Title: PA0309 – DUF2059 domain-containing protein, Pseudomonas aeruginosa [Q9I6I2]

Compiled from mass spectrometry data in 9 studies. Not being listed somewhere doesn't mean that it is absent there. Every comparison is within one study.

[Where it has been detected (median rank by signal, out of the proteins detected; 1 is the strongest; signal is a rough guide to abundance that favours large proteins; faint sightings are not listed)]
* cultured cells (Pseudomonas aeruginosa with Pseudomonas phage phiKZ): no. 1600 of 3300 (1 study)
* cultured cells: no. 1600 of 3100 (8 studies, middle half 1500 to 1700)
* cultured cells (Pseudomonas aeruginosa with Pseudomonas phage WCHPA-P1): no. 2200 of 3400 (1 study)

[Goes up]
* Pseudomonas aeruginosa clinical isolate LESB58 grown in cation-adjusted Mueller-Hinton broth; hydrogen peroxide (2 h) vs untreated 2 h control: 2.7-fold (n=4)
* Pseudomonas aeruginosa PAO1 cells; 10 µM D3 vs DMSO: 1.7-fold (n=4)

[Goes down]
* Pseudomonas aeruginosa clinical isolate LESB58 grown in cation-adjusted Mueller-Hinton broth; aztreonam (4 h) vs untreated 4 h control: 4.5-fold (n=4)
* Pseudomonas aeruginosa clinical isolate LESB58 grown in cation-adjusted Mueller-Hinton broth; carbenicillin (4 h) vs untreated 4 h control: 1.9-fold (n=4)
* Pseudomonas aeruginosa clinical isolate LESB58 grown in cation-adjusted Mueller-Hinton broth; piperacillin (4 h) vs untreated 4 h control: 8.1-fold (n=4)